RELA, NF-kappaB transcription factor p65 subunit in Bos taurus

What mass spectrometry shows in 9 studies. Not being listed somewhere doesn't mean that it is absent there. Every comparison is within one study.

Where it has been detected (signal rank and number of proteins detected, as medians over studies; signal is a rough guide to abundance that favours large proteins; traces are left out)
- MDBK cells [#770 of 3100 (1 study)]
- MDBK cells (Bos taurus with Caprine alphaherpesvirus 1) [#770 of 3100 (1 study)]
- granulosa cells [#2000 of 4100 (1 study)]
- submandibular gland [#1800 of 3100 (1 study)]
- rumen epithelium [#1900 of 3000 (1 study)]
- myoblasts [#2700 of 4800 (1 study)]
- testis [#2700 of 4400 (1 study)]
- arcuate nucleus [#2800 of 4300 (1 study)]
- kidney [#3400 of 5200 (1 study)]

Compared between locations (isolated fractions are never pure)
- Bos taurus decellularized extracellular matrix | ovarian cortex vs ovarian medulla | 1.7-fold higher (n=10)